Title: Patj homolog (Patj) in Drosophila melanogaster

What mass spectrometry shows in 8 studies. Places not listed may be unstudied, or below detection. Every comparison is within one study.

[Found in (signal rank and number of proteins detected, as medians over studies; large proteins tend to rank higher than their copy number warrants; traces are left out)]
• head | #1000 of 4600 (4 studies, 630 to 1900)
• larva | #2900 of 5000 (1 study)
• prepupa | #3500 of 6900 (1 study)
• testis | #4000 of 5700 (1 study)

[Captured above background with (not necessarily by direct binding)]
• anti-BRP immunoprecipitation vs IgG control — immunoprecipitates from synaptosome preparations of adult Drosophila melanogaster heads — 16x (n=4)
• MIM-Emerald pull-down vs yw control pull-down — anti-GFP pull-downs from salivary glands of third instar Drosophila melanogaster larvae — 3.6x (n=4)